## Sodium/potassium-transporting ATPase subunit alpha (ATP1A4) in Sus scrofa

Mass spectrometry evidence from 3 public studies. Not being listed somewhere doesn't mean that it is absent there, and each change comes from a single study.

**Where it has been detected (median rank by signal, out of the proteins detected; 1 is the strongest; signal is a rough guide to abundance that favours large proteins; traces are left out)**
- caudate nucleus	#460 of 5100 (1 study)
- sperm	#290 of 1700 (1 study)
- pancreas	#2600 of 6900 (1 study)